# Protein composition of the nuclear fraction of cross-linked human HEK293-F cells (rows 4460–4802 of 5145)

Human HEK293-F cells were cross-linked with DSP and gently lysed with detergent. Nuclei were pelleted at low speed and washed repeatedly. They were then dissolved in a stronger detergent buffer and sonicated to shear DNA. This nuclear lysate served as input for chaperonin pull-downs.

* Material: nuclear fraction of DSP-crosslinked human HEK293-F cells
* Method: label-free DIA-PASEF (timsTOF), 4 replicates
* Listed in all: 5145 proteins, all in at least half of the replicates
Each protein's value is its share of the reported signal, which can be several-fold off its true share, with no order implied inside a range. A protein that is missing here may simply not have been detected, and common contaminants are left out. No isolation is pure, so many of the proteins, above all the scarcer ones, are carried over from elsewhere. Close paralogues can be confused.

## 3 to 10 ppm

| symbol | name | known location |
| --- | --- | --- |
| AAMP | Angio-associated migratory cell protein | cell membrane and cytoplasm |
| AARS2 | Alanine--tRNA ligase, mitochondrial | mitochondrion |
| AASDH | Beta-alanine-activating enzyme |  |
| ACADVL | Very long-chain specific acyl-CoA dehydrogenase, mitochondrial | mitochondrion |
| ACBD6 | Acyl-CoA-binding domain-containing protein 6 | cytoplasm and nucleus |
| ACTR1B | Beta-centractin | cytoplasm and cytoskeleton |
| AFAP1L1 | Actin filament-associated protein 1-like 1 | cytoplasm and cell projection |
| AFG2B | ATPase family gene 2 protein homolog B | cytoplasm and cytoskeleton |
| AGO1 | Protein argonaute-1 | cytoplasm and p-body |
| AK1 | Adenylate kinase isoenzyme 1 | cytoplasm |
| AKT1S1 | Proline-rich AKT1 substrate 1 | cytoplasm and cytosol |
| ALG10 | Dol-P-Glc:Glc(2)Man(9)GlcNAc(2)-PP-Dol alpha-1,2-glucosyltransferase | endoplasmic reticulum |
| ALG6 | Dolichyl pyrophosphate Man9GlcNAc2 alpha-1,3-glucosyltransferase | endoplasmic reticulum |
| ALKBH2 | DNA oxidative demethylase ALKBH2 | nucleus and nucleolus |
| ALKBH4 | Alpha-ketoglutarate-dependent dioxygenase alkB homolog 4 | cytoplasm and nucleus |
| AMMECR1L | AMMECR1-like protein |  |
| ANOS1 | Anosmin-1 | cell membrane and secreted |
| APC | Adenomatous polyposis coli protein | cell junction and adherens junction |
| ARFIP1 | Arfaptin-1 | Golgi |
| ARG2 | Arginase-2, mitochondrial | mitochondrion |
| ARHGAP1 | Rho GTPase-activating protein 1 | cytoplasm |
| ARHGAP11A | Rho GTPase-activating protein 11A | nucleus |
| ARHGEF18 | Rho guanine nucleotide exchange factor 18 | cytoplasm and cytoskeleton |
| ARHGEF40 | Rho guanine nucleotide exchange factor 40 | cytoplasm |
| ARL15 | ADP-ribosylation factor-like protein 15 |  |
| ARL6IP5 | PRA1 family protein 3 | endoplasmic reticulum and cell membrane |
| ASB3 | Ankyrin repeat and SOCS box protein 3 | cytoplasm |
| ASTE1 | Single-strand DNA endonuclease ASTE1 |  |
| ATAT1 | Alpha-tubulin N-acetyltransferase 1 | cytoplasm and membrane |
| ATG4B | Cysteine protease ATG4B | cytoplasm and cytosol |
| ATP1B1 | Sodium/potassium-transporting ATPase subunit beta-1 | cell membrane and apical cell membrane |
| ATP2B4 | Plasma membrane calcium-transporting ATPase 4 | cell membrane and cell projection |
| ATP5IF1 | ATPase inhibitor, mitochondrial | mitochondrion |
| ATP9A | Probable phospholipid-transporting ATPase IIA | early endosome membrane and recycling endosome membrane |
| AURKA | Aurora kinase A | cytoplasm and cytoskeleton |
| BLVRB | Flavin reductase (NADPH) | cytoplasm |
| BUB1 | Mitotic checkpoint serine/threonine-protein kinase BUB1 | nucleus and chromosome |
| C18orf21 | UPF0711 protein C18orf21 |  |
| C2CD2 | C2 domain-containing protein 2 | membrane |
| C5orf22 | UPF0489 protein C5orf22 |  |
| CAB39 | Calcium-binding protein 39 | cytoplasm |
| CARD19 | Caspase recruitment domain-containing protein 19 | nucleus and endoplasmic reticulum |
| CARMIL1 | F-actin-uncapping protein LRRC16A | cytoplasm and cytoskeleton |
| CASP6 | Caspase-6 | cytoplasm and nucleus |
| CBX6 | Chromobox protein homolog 6 | nucleus and chromosome |
| CCDC25 | Coiled-coil domain-containing protein 25 | cell membrane and endomembrane system |
| CCDC51 | Mitochondrial potassium channel | mitochondrion |
| CD81 | CD81 antigen | cell membrane and basolateral cell membrane |
| CDC34 | Ubiquitin-conjugating enzyme E2 R1 | cytoplasm and nucleus |
| CDH1 | Cadherin-1 | cell junction and adherens junction |
| CDK16 | Cyclin-dependent kinase 16 | cytoplasm and cytoplasmic vesicle |
| CENPN | Centromere protein N | nucleus and chromosome |
| CENPT | Centromere protein T | nucleus and chromosome |
| CHD9 | Chromodomain-helicase-DNA-binding protein 9 | cytoplasm and nucleus |
| CHFR | E3 ubiquitin-protein ligase CHFR | nucleus and pml body |
| CHORDC1 | Cysteine and histidine-rich domain-containing protein 1 |  |
| CHPF2 | Chondroitin sulfate glucuronyltransferase | Golgi |
| CHST14 | Carbohydrate sulfotransferase 14 | Golgi |
| CHUK | Inhibitor of nuclear factor kappa-B kinase subunit alpha | cytoplasm and nucleus |
| CLN6 | Ceroid-lipofuscinosis neuronal protein 6 | endoplasmic reticulum |
| CLPX | ATP-dependent clpX-like chaperone, mitochondrial | mitochondrion |
| CNOT10 | CCR4-NOT transcription complex subunit 10 | cytoplasm and nucleus |
| CNOT11 | CCR4-NOT transcription complex subunit 11 | cytoplasm and nucleus |
| CNOT6 | CCR4-NOT transcription complex subunit 6 | cytoplasm and nucleus |
| COMMD9 | COMM domain-containing protein 9 | nucleus and cytoplasmic vesicle |
| CORO2A | Coronin-2A |  |
| CPNE2 | Copine-2 | cytoplasm and nucleus |
| CREM | cAMP-responsive element modulator |  |
| CRIPT | Cysteine-rich PDZ-binding protein | cytoplasm and synapse |
| CRTC2 | CREB-regulated transcription coactivator 2 | cytoplasm and nucleus |
| CTSD | Cathepsin D | lysosome and melanosome |
| CYTH1 | Cytohesin-1 | cell membrane and cytoplasm |
| DAG1 | Dystroglycan 1 | secreted and extracellular space |
| DBT | Lipoamide acyltransferase component of branched-chain alpha-keto acid dehydrogenase complex, mitochondrial | mitochondrion |
| DCAF15 | DDB1- and CUL4-associated factor 15 |  |
| DCLRE1A | DNA cross-link repair 1A protein | nucleus |
| DENND2B | DENN domain-containing protein 2B | cytoplasm and cell cortex |
| DENR | Density-regulated protein | cytoplasm |
| DIP2A | Disco-interacting protein 2 homolog A | cell membrane and mitochondrion |
| DLX6 | Homeobox protein DLX-6 | nucleus |
| DMD | Dystrophin | cell membrane and sarcolemma |
| DNAJC13 | DnaJ homolog subfamily C member 13 | early endosome and early endosome membrane |
| DOCK1 | Dedicator of cytokinesis 1 |  |
| DOCK4 | Dedicator of cytokinesis protein 4 | cell membrane and cell projection |
| DONSON | Protein downstream neighbor of Son | nucleus |
| DTNBP1 | Dysbindin | cytoplasm and cytoplasmic vesicle membrane |
| DTX2 | Probable E3 ubiquitin-protein ligase DTX2 | cytoplasm and nucleus |
| EEPD1 | Endonuclease/exonuclease/phosphatase family domain-containing protein 1 |  |
| EGFR | Epidermal growth factor receptor | cell membrane and endoplasmic reticulum |
| EIF1AD | Probable RNA-binding protein EIF1AD | nucleus |
| EIF2B5 | Translation initiation factor eIF2B subunit epsilon | cytoplasm and cytosol |
| EIF4B | Eukaryotic translation initiation factor 4B |  |
| ELL2 | RNA polymerase II elongation factor ELL2 | nucleus |
| ENDOG | Endonuclease G, mitochondrial | mitochondrion |
| ENSA | Alpha-endosulfine | cytoplasm |
| EPOP | Elongin BC and Polycomb repressive complex 2-associated protein | nucleus and chromosome |
| ERCC1 | DNA excision repair protein ERCC-1 | nucleus and cytoplasm |
| ERI1 | 3'-5' exoribonuclease 1 | cytoplasm and nucleus |
| ERLEC1 | Endoplasmic reticulum lectin 1 | endoplasmic reticulum |
| ETV3 | ETS translocation variant 3 | nucleus |
| ETV6 | Transcription factor ETV6 | nucleus |
| FAHD2A | Oxaloacetate tautomerase FAHD2A, mitochondrial | mitochondrion |
| FAM3C | Protein FAM3C | secreted and cytoplasmic vesicle |
| FAM76B | Protein FAM76B | nucleus |
| FBXW8 | F-box/WD repeat-containing protein 8 | cytoplasm and perinuclear region |
| FHL2 | Four and a half LIM domains protein 2 | cytoplasm and nucleus |
| FIS1 | Mitochondrial fission 1 protein | mitochondrion and peroxisome |
| GALNT16 | Polypeptide N-acetylgalactosaminyltransferase 16 | Golgi |
| GAMT | Guanidinoacetate N-methyltransferase |  |
| GMCL1 | Germ cell-less protein-like 1 | nucleus |
| GOLM1 | Golgi membrane protein 1 | Golgi |
| GRK6 | G protein-coupled receptor kinase 6 | membrane |
| GZF1 | GDNF-inducible zinc finger protein 1 | cytoplasm and nucleus |
| HAUS4 | HAUS augmin-like complex subunit 4 | cytoplasm and cytoskeleton |
| HDAC6 | Protein deacetylase HDAC6 | cytoplasm and cytoskeleton |
| HDDC3 | Guanosine-3',5'-bis(diphosphate) 3'-pyrophosphohydrolase MESH1 |  |
| HGH1 | Protein HGH1 homolog |  |
| HMOX2 | Heme oxygenase 2 | microsome membrane and endoplasmic reticulum |
| HOMER2 | Homer protein homolog 2 | cytoplasm and cell membrane |
| HOMER3 | Homer protein homolog 3 | cytoplasm and postsynaptic density |
| HROB | Homologous recombination OB-fold protein | nucleus and chromosome |
| HUS1 | Checkpoint protein HUS1 | nucleus and cytoplasm |
| IFT122 | Intraflagellar transport protein 122 homolog |  |
| IMPDH1 | Inosine-5'-monophosphate dehydrogenase 1 | cytoplasm and nucleus |
| INF2 | Inverted formin-2 | cytoplasm and perinuclear region |
| INO80D | INO80 complex subunit D | nucleus |
| INPPL1 | Phosphatidylinositol 3,4,5-trisphosphate 5-phosphatase 2 | cytoplasm and cytosol |
| IQCB1 | IQ calmodulin-binding motif-containing protein 1 | cytoplasm and cytoskeleton |
| JAK1 | Tyrosine-protein kinase |  |
| JRKL | Jerky protein homolog-like | nucleus |
| KBTBD2 | Kelch repeat and BTB domain-containing protein 2 |  |
| KCTD5 | BTB/POZ domain-containing protein KCTD5 | cytoplasm and cytosol |
| KIF15 | Kinesin-like protein KIF15 | cytoplasm and cytoskeleton |
| KIF5C | Kinesin heavy chain isoform 5C | cytoplasm and cytoskeleton |
| KLHL15 | Kelch-like protein 15 | nucleus |
| KLHL29 | Kelch-like protein 29 |  |
| KLHL9 | Kelch-like protein 9 |  |
| KRBA1 | Protein KRBA1 |  |
| LATS1 | Serine/threonine-protein kinase LATS1 | cytoplasm and cytoskeleton |
| LENG9 | Leukocyte receptor cluster member 9 |  |
| LETM1 | Mitochondrial proton/calcium exchanger protein | mitochondrion |
| LIG4 | DNA ligase 4 | nucleus |
| LIN7A | Protein lin-7 homolog A | cell membrane and basolateral cell membrane |
| LLGL2 | LLGL scribble cell polarity complex component 2 | cytoplasm |
| LMO4 | LIM domain transcription factor LMO4 |  |
| LMTK2 | Serine/threonine-protein kinase LMTK2 | membrane |
| LONP2 | Lon protease homolog 2, peroxisomal | peroxisome |
| LRRC57 | Leucine-rich repeat-containing protein 57 | membrane |
| MAFG | Transcription factor MafG | nucleus |
| MAGI1 | Membrane-associated guanylate kinase, WW and PDZ domain-containing protein 1 | cell junction and tight junction |
| MAP1S | Microtubule-associated protein 1S | nucleus and cytoplasm |
| MAP3K7 | Mitogen-activated protein kinase kinase kinase 7 |  |
| MAPKAPK3 | MAP kinase-activated protein kinase 3 | nucleus and cytoplasm |
| MCAM | Cell surface glycoprotein MUC18 | membrane |
| MCUB | Calcium uniporter regulatory subunit MCUb, mitochondrial | mitochondrion |
| METAP2 | Methionine aminopeptidase 2 | cytoplasm |
| MEX3A | RNA-binding protein MEX3A | cytoplasm and nucleus |
| MFGE8 | Lactadherin | membrane and secreted |
| MFSD10 | Major facilitator superfamily domain-containing protein 10 | nucleus and cell membrane |
| MIB2 | E3 ubiquitin-protein ligase MIB2 | cytoplasm and endosome |
| MLLT3 | Protein AF-9 | nucleus and chromosome |
| MMUT | Methylmalonyl-CoA mutase, mitochondrial | mitochondrion and cytoplasm |
| MPI | Mannose-6-phosphate isomerase | cytoplasm |
| MPST | 3-mercaptopyruvate sulfurtransferase | cytoplasm and mitochondrion |
| MRNIP | MRN complex-interacting protein | nucleus and nucleoplasm |
| MRPS18C | Small ribosomal subunit protein bS18m | mitochondrion |
| MSANTD2 | Myb/SANT-like DNA-binding domain-containing protein 2 |  |
| MSX1 | Homeobox protein MSX-1 | nucleus |
| MTARC1 | Mitochondrial amidoxime-reducing component 1 | mitochondrion and membrane |
| MTPAP | Poly(A) RNA polymerase, mitochondrial | cytoplasm and mitochondrion |
| MYO1E | Unconventional myosin-Ie | cytoplasm and cytoskeleton |
| MYORG | Myogenesis-regulating glycosidase | nucleus and endoplasmic reticulum |
| NACC2 | Nucleus accumbens-associated protein 2 | nucleus |
| NDC80 | Kinetochore protein NDC80 homolog | nucleus and chromosome |
| NDRG3 | Protein NDRG3 |  |
| NECAP1 | Adaptin ear-binding coat-associated protein 1 | cytoplasmic vesicle and clathrin-coated vesicle membrane |
| NEO1 | Neogenin | cell membrane |
| NFIX | Nuclear factor 1 X-type | nucleus |
| NHEJ1 | Non-homologous end-joining factor 1 | nucleus and chromosome |
| NHSL1 | NHS like 1 |  |
| NME4 | Nucleoside diphosphate kinase, mitochondrial | mitochondrion |
| NOPCHAP1 | NOP protein chaperone 1 | nucleus |
| NPC1 | NPC intracellular cholesterol transporter 1 | late endosome membrane and lysosome |
| NR2C2AP | Nuclear receptor 2C2-associated protein | nucleus |
| NSDHL | Sterol-4-alpha-carboxylate 3-dehydrogenase, decarboxylating | endoplasmic reticulum and lipid droplet |
| NT5C2 | Cytosolic purine 5'-nucleotidase | cytoplasm and cytosol |
| NUDT1 | Oxidized purine nucleoside triphosphate hydrolase | cytoplasm and cytosol |
| NUMBL | Numb-like protein | cytoplasm |
| NXN | Nucleoredoxin | cytoplasm and cytosol |
| OGFOD1 | Prolyl 3-hydroxylase OGFOD1 | cytoplasm and nucleus |
| OSTF1 | Osteoclast-stimulating factor 1 | cytoplasm |
| OTULIN | Ubiquitin thioesterase otulin | cytoplasm |
| PAAT | ATPase PAAT | cytoplasm and mitochondrion |
| PACS1 | Phosphofurin acidic cluster sorting protein 1 | Golgi |
| PAG1 | Phosphoprotein associated with glycosphingolipid-enriched microdomains 1 | cell membrane |
| PAK1 | Serine/threonine-protein kinase PAK 1 | cytoplasm and cell junction |
| PARVB | Beta-parvin | cell junction and focal adhesion |
| PCDH7 | Protocadherin 7 |  |
| PDCD2 | Programmed cell death protein 2 | nucleus |
| PDE6D | Retinal rod rhodopsin-sensitive cGMP 3',5'-cyclic phosphodiesterase subunit delta | cytoplasm and cytosol |
| PDF | Peptide deformylase, mitochondrial | mitochondrion |
| PDK1 | [Pyruvate dehydrogenase (acetyl-transferring)] kinase isozyme 1, mitochondrial | mitochondrion |
| PEAK1 | Inactive tyrosine-protein kinase PEAK1 | cytoplasm and cytoskeleton |
| PGLS | 6-phosphogluconolactonase | cytoplasm |
| PHPT1 | 14 kDa phosphohistidine phosphatase | cytoplasm |
| PICK1 | PRKCA-binding protein | cytoplasm and perinuclear region |
| PIK3CA | Phosphatidylinositol 4,5-bisphosphate 3-kinase catalytic subunit alpha isoform |  |
| PIK3CB | Phosphatidylinositol 4,5-bisphosphate 3-kinase catalytic subunit beta isoform | cytoplasm and nucleus |
| PIMREG | Protein PIMREG | nucleus and nucleolus |
| PINX1 | PIN2/TERF1-interacting telomerase inhibitor 1 | nucleus and nucleolus |
| POFUT1 | GDP-fucose protein O-fucosyltransferase 1 | endoplasmic reticulum |
| POLQ | DNA polymerase theta | nucleus and chromosome |
| POT1 | Protection of telomeres protein 1 | nucleus and chromosome |
| PPIP5K2 | Inositol hexakisphosphate and diphosphoinositol-pentakisphosphate kinase 2 | cytoplasm and cytosol |
| PPP1R13B | Apoptosis-stimulating of p53 protein 1 | cytoplasm and nucleus |
| PRDX5 | Peroxiredoxin-5, mitochondrial | mitochondrion and cytoplasm |
| PRKD2 | Serine/threonine-protein kinase D2 | cytoplasm and cell membrane |
| PROCR | Endothelial protein C receptor | membrane |
| PRSS23 | Serine protease 23 | secreted |
| PSMC3IP | Homologous-pairing protein 2 homolog | nucleus |
| PTPMT1 | Phosphatidylglycerophosphatase and protein-tyrosine phosphatase 1 | mitochondrion |
| PTPN9 | Tyrosine-protein phosphatase non-receptor type 9 | cytoplasm |
| PWWP2A | PWWP domain-containing protein 2A | nucleus |
| PXDN | Peroxidasin homolog | secreted and extracellular space |
| QTRT1 | Queuine tRNA-ribosyltransferase catalytic subunit 1 | cytoplasm and mitochondrion |
| RAB11FIP1 | Rab11 family-interacting protein 1 | recycling endosome and cytoplasmic vesicle |
| RABGAP1L | Rab GTPase-activating protein 1-like |  |
| RAD54L | DNA repair and recombination protein RAD54-like | nucleus |
| RALB | Ras-related protein Ral-B | cell membrane and midbody |
| RALGAPB | Ral GTPase-activating protein subunit beta |  |
| RASAL2 | RAS protein activator like 2 |  |
| RCE1 | CAAX prenyl protease 2 | endoplasmic reticulum |
| RDH14 | Retinol dehydrogenase 14 |  |
| RIOK1 | Serine/threonine-protein kinase RIO1 | cytoplasm and cytosol |
| RNF14 | E3 ubiquitin-protein ligase RNF14 | cytoplasm and nucleus |
| ROBO1 | Roundabout homolog 1 | cell membrane and cell projection |
| RPAP2 | Putative RNA polymerase II subunit B1 CTD phosphatase RPAP2 | cytoplasm and nucleus |
| RPS6KA1 | Ribosomal protein S6 kinase alpha-1 | nucleus and cytoplasm |
| RSPRY1 | RING finger and SPRY domain-containing protein 1 | secreted |
| RXRA | Retinoic acid receptor RXR-alpha | nucleus and cytoplasm |
| SAMD4B | Protein Smaug homolog 2 | cytoplasm and nucleus |
| SDC1 | Syndecan-1 | membrane and secreted |
| SDK2 | Protein sidekick-2 | cell membrane and synapse |
| SEMA3C | Semaphorin-3C | secreted |
| SEPTIN5 | Septin-5 | cytoplasm and cytoskeleton |
| SETD5 | Histone-lysine N-methyltransferase SETD5 | nucleus and chromosome |
| SFMBT1 | Scm-like with four MBT domains protein 1 | nucleus |
| SGO2 | Shugoshin 2 | nucleus and chromosome |
| SH3BP1 | SH3 domain-binding protein 1 | cell projection and cell junction |
| SHISA2 | Protein shisa-2 homolog | endoplasmic reticulum |
| SLAIN2 | SLAIN motif-containing protein 2 | cytoplasm and cytoskeleton |
| SLC27A4 | Long-chain fatty acid transport protein 4 | endoplasmic reticulum |
| SLC30A5 | Proton-coupled zinc antiporter SLC30A5 | Golgi and cytoplasmic vesicle |
| SLITRK5 | SLIT and NTRK-like protein 5 | membrane |
| SMTN | Smoothelin | cytoplasm and cytoskeleton |
| SNAP47 | Synaptosomal-associated protein 47 | endomembrane system and cytoplasm |
| SNAPC3 | snRNA-activating protein complex subunit 3 | nucleus |
| SNX18 | Sorting nexin-18 | endomembrane system and endosome membrane |
| SOD2 | Superoxide dismutase [Mn], mitochondrial | mitochondrion |
| SP2 | Transcription factor Sp2 | nucleus |
| SPIN4 | Spindlin-4 | cytoplasm and nucleus |
| STAMBPL1 | AMSH-like protease |  |
| STK38 | Serine/threonine-protein kinase 38 | nucleus and cytoplasm |
| STX17 | Syntaxin-17 | endoplasmic reticulum and smooth endoplasmic reticulum membrane |
| SUPV3L1 | ATP-dependent RNA helicase SUPV3L1, mitochondrial | nucleus and mitochondrion |
| TAB2 | TGF-beta-activated kinase 1 and MAP3K7-binding protein 2 | membrane and endosome membrane |
| TANC1 | Protein TANC1 | postsynaptic density |
| TBC1D5 | TBC1 domain family member 5 | endosome membrane and cytoplasmic vesicle |
| TBCC | Tubulin-specific chaperone C | cytoplasm |
| TBRG4 | FAST kinase domain-containing protein 4 | mitochondrion |
| TCF25 | Ribosome quality control complex subunit TCF25 | nucleus and cytoplasm |
| TDRKH | Tudor and KH domain-containing protein | cytoplasm and mitochondrion |
| TEX264 | Testis-expressed protein 264 | endoplasmic reticulum and cytoplasmic vesicle |
| TFDP2 | Transcription factor Dp-2 | nucleus |
| TFE3 | Transcription factor E3 | cytoplasm and cytosol |
| THUMPD3 | tRNA (guanine(6)-N(2))-methyltransferase THUMP3 | cytoplasm |
| TIGD2 | Tigger transposable element-derived protein 2 | nucleus |
| TIMP3 | Metalloproteinase inhibitor 3 | secreted and extracellular space |
| TJAP1 | Tight junction-associated protein 1 | Golgi and cell junction |
| TLK1 | Serine/threonine-protein kinase tousled-like 1 | nucleus |
| TMEM143 | Transmembrane protein 143 | membrane |
| TMEM160 | Transmembrane protein 160 | mitochondrion |
| TOM1 | Target of Myb1 membrane trafficking protein | cytoplasm and endosome membrane |
| TP53RK | EKC/KEOPS complex subunit TP53RK | cytoplasm and nucleus |
| TRAF2 | TNF receptor-associated factor 2 | cytoplasm |
| TRAFD1 | TRAF-type zinc finger domain-containing protein 1 |  |
| TRIM56 | E3 ubiquitin-protein ligase TRIM56 | cytoplasm |
| TRIM71 | E3 ubiquitin-protein ligase TRIM71 | cytoplasm and p-body |
| TRIT1 | tRNA dimethylallyltransferase | mitochondrion and cytoplasm |
| TRNT1 | CCA tRNA nucleotidyltransferase 1, mitochondrial | mitochondrion and cytoplasm |
| TTK | Dual specificity protein kinase TTK |  |
| TUBGCP4 | Gamma-tubulin complex component 4 | cytoplasm and cytoskeleton |
| TUT1 | Speckle targeted PIP5K1A-regulated poly(A) polymerase | nucleus and nucleolus |
| UBE3A | Ubiquitin-protein ligase E3A | cytoplasm and nucleus |
| UBE4A | Ubiquitin conjugation factor E4 A | cytoplasm |
| UBIAD1 | UbiA prenyltransferase domain-containing protein 1 | endoplasmic reticulum and Golgi |
| UBR3 | E3 ubiquitin-protein ligase UBR3 | membrane |
| UCKL1 | Uridine-cytidine kinase-like 1 | cytoplasm and nucleus |
| UMPS | Uridine 5'-monophosphate synthase |  |
| USE1 | Vesicle transport protein USE1 | endoplasmic reticulum |
| USP4 | Ubiquitin carboxyl-terminal hydrolase 4 | cytoplasm and nucleus |
| USP54 | Ubiquitin carboxyl-terminal hydrolase 54 |  |
| USP8 | Ubiquitin carboxyl-terminal hydrolase 8 | cytoplasm and nucleus |
| VCPIP1 | Deubiquitinating protein VCPIP1 | nucleus and cytoplasm |
| VIPAS39 | Spermatogenesis-defective protein 39 homolog | cytoplasm and cytoplasmic vesicle |
| VPS50 | Syndetin | recycling endosome and membrane |
| WDCP | WD repeat and coiled-coil-containing protein |  |
| WDR35 | WD repeat-containing protein 35 | cytoplasm and cytoskeleton |
| WDR62 | WD repeat-containing protein 62 | nucleus and cytoplasm |
| WDR91 | WD repeat-containing protein 91 | early endosome membrane and late endosome membrane |
| WIPF2 | WAS/WASL-interacting protein family member 2 | cytoplasm and cytoskeleton |
| XPNPEP3 | Xaa-Pro aminopeptidase 3 | mitochondrion and cytoplasm |
| XYLT2 | Xylosyltransferase 2 | Golgi and secreted |
| YJU2 | Splicing factor YJU2 | nucleus |
| ZBTB12 | Zinc finger and BTB domain-containing protein 12 | nucleus |
| ZBTB4 | Zinc finger and BTB domain-containing protein 4 | nucleus and chromosome |
| ZBTB45 | Zinc finger and BTB domain-containing protein 45 | nucleus |
| ZC3H10 | Zinc finger CCCH domain-containing protein 10 | nucleus |
| ZCCHC3 | Zinc finger CCHC domain-containing protein 3 | cytoplasm |
| ZDHHC13 | Palmitoyltransferase ZDHHC13 | Golgi and cytoplasmic vesicle membrane |
| ZEB1 | Zinc finger E-box-binding homeobox 1 | nucleus |
| ZFAND1 | AN1-type zinc finger protein 1 | cytoplasm and stress granule |
| ZFPM1 | Zinc finger protein ZFPM1 | nucleus |
| ZNF189 | Zinc finger protein 189 | nucleus |
| ZNF219 | Zinc finger protein 219 | nucleus |
| ZNF254 | Zinc finger protein 254 | nucleus |
| ZNF274 | Neurotrophin receptor-interacting factor homolog |  |
| ZNF280B | Zinc finger protein 280B | nucleus |
| ZNF282 | Zinc finger protein 282 | nucleus |
| ZNF324 | Zinc finger protein 324A | nucleus |
| ZNF358 | Zinc finger protein 358 | nucleus |
| ZNF511 | Zinc finger protein 511 | nucleus |
| ZNF526 | Zinc finger protein 526 | nucleus |
| ZNF655 | Zinc finger protein 655 | nucleus |
| ZNF664 | Zinc finger protein 664 | nucleus |
| ZNF689 | Zinc finger protein 689 | nucleus |
| ZNF708 | Zinc finger protein 708 | nucleus |
| ZNF761 | Zinc finger protein 761 | nucleus |
| ZNF777 | Zinc finger protein 777 | nucleus |
| ZSCAN18 | Zinc finger and SCAN domain-containing protein 18 | nucleus |
| ZSCAN30 | Zinc finger and SCAN domain-containing protein 30 | nucleus |
| ZSWIM8 | Zinc finger SWIM domain-containing protein 8 | cytoplasm and cytosol |
| ZSWIM9 | Uncharacterized protein ZSWIM9 |  |